**yuzH (Uncharacterized protein YuzH), Bacillus subtilis**

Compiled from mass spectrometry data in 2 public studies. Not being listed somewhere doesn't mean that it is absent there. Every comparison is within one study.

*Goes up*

* Bacillus subtilis PY79 wild-type cells | 3% ethanol (60 min) vs untreated | quantified only in WT ethanol (n=3)
* Bacillus subtilis PY79 cells with stop codons in rsbRA and rsbS and deletion of other stressosome components | 3% ethanol (60 min) vs untreated, in rsbRA/rsbS stop-codon strain | quantified only in Stop ethanol (n=3)
* Bacillus subtilis cultures grown in LB medium at 37 °C | 15 min at 54 °C vs before heat shock, wild type | quantified only in WT 15 min (n=3)
* Bacillus subtilis cultures grown in LB medium at 37 °C | 30 min at 54 °C vs before heat shock, wild type | quantified only in WT 30 min (n=3)